# Rattus norvegicus RGD1304884 – Similar to RIKEN cDNA 6430548M08

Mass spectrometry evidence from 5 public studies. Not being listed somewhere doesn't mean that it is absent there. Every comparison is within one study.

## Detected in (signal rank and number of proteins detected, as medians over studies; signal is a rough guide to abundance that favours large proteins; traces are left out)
  neurointermediate lobe of pituitary | #2300 of 7400 (2 studies, 2100 to 2400)
  primitive heart tube | #3200 of 7100 (1 study)
  heart primordium | #4300 of 7200 (1 study)
  right atrium | #4000 of 5700 (1 study)

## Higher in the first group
  1 day of differentiation vs undifferentiated myoblasts, in membrane-enriched fraction of rat L6 myoblast cell line differentiated into myotubes: 1.5x (n=3)
  3 days of differentiation vs undifferentiated myoblasts, in membrane-enriched fraction of rat L6 myoblast cell line differentiated into myotubes: 1.5x (n=3)
  7-day myotubes vs undifferentiated myoblasts, in membrane-enriched fraction of rat L6 myoblast cell line differentiated into myotubes: 2.4x (n=3)